# YAP3 AP-1-like transcription factor YAP3 in Saccharomyces cerevisiae

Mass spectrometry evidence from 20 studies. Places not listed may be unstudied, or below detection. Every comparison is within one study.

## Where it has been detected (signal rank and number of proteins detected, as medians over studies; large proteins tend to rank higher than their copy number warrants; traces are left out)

cultured cells; #2100 of 4000 (11 studies, middle half 1800 to 2200)

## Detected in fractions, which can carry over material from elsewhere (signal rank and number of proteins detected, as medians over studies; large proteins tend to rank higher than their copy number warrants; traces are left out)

cultured cells, chromatin; #1100 of 4600 (1 study)

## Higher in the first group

tunicamycin (4 h) vs untreated, in wild-type Saccharomyces cerevisiae cells grown in SCD medium: 1.7× (n=4)
prior heat shock vs no heat shock, 1 h glucose starvation, in haploid Saccharomyces cerevisiae cells grown in SCD medium: 1.8× (n=4)

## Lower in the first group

2 h glycerol at 37°C vs glucose, wild type, in Saccharomyces cerevisiae BY4741 cells: 1.6× (n=4)
atg13 pho81 double deletion vs wild type, both under nitrogen starvation, in Saccharomyces cerevisiae W303-derived yeast cells: 1.7× (n=3)
desiccated and rehydrated soluble fraction vs total lysate, in clarified lysate of Saccharomyces cerevisiae BY4742 cells from log-phase culture: 1.8× (n=3)

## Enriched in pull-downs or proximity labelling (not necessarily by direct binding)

eGFP-Atg8 pull-down (Ede1 AIM mutant) vs untagged control, in anti-GFP pull-downs from rapamycin-treated Saccharomyces cerevisiae cells: quantified only in Atg8 with Ede1 AIM mutant (n=4)
DestniID-Odc1 proximity labeling vs empty-vector control, in streptavidin pull-downs of desthiobiotin-labeled proteins from Saccharomyces cerevisiae cells: quantified only in DestniID-Odc1 (n=3)

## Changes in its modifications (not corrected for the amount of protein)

S11 phosphorylation (P38749): nitrogen starvation vs exponential growth, wild type, in Saccharomyces cerevisiae wild-type cells grown in synthetic dextrose complete medium: 1.8× lower (n=6)
S133 phosphorylation (P38749): starvation vs exponential growth, in Saccharomyces cerevisiae BY4741 cells: 1.7× lower (n=2)
S185 phosphorylation (P38749): nitrogen starvation vs exponential growth, wild type, in Saccharomyces cerevisiae wild-type cells grown in synthetic dextrose complete medium: 1.8× lower (n=6)
T2 phosphorylation (P38749): rim15 deletion vs wild type, both treated with rapamycin for 1 h, in Saccharomyces cerevisiae cells grown in synthetic dextrose complete medium: 2.3× lower (n=3)
T263 phosphorylation (P38749): nitrogen starvation vs exponential growth, wild type, in Saccharomyces cerevisiae wild-type cells grown in synthetic dextrose complete medium: 2× lower (n=6)